Staphylococcus aureus Maltodextrin-binding protein (SAOUHSC_00176)

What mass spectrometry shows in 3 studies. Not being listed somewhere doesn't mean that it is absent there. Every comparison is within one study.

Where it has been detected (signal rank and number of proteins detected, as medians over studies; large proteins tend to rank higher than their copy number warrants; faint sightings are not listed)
- cultured cells — no. 940 of 1600 (2 studies, 860 to 1000)

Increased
- monensin-resistant mutant 1 vs susceptible parent strain [Staphylococcus aureus USA300 JE2 strains grown in Mueller-Hinton broth]: 1.9-fold (n=2)
- monensin-resistant mutant 2 vs susceptible parent strain [Staphylococcus aureus USA300 JE2 strains grown in Mueller-Hinton broth]: 4.5-fold (n=2)
- monensin-resistant mutant 4 vs susceptible parent strain [Staphylococcus aureus USA300 JE2 strains grown in Mueller-Hinton broth]: 2.1-fold (n=2)